# Cricetulus griseus I79_024430 Integrator complex subunit 12

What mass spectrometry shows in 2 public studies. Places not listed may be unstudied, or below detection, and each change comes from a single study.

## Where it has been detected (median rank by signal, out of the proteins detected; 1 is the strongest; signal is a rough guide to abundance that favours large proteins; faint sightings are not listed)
• CHO-K1GS cells — #2500 of 4700 (1 study)

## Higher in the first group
• ArtB subunit (7.25 µg/ml, 4 h) vs buffer, in Chinese hamster ovary CHO-K1 cells: 1.6x (n=4)

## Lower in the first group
• stationary phase (168 h) vs exponential growth phase (96 h), in non-antibody-producing CHO-K1GS cells grown in shake-flask culture: 1.5x (n=4)